**Rho GDP-dissociation inhibitor 1 (JEQ12_002551), Ovis aries**

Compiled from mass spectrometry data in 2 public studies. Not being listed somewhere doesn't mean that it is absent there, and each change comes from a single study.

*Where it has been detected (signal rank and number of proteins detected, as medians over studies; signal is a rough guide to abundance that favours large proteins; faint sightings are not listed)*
* liver  #500 of 4800 (1 study)

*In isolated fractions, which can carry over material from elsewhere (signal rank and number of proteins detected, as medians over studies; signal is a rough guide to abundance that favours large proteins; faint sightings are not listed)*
* amniotic epithelial cells, culture medium  #130 of 2400 (1 study)
* amniotic epithelial cells, microvesicle-depleted culture medium  #140 of 2100 (1 study)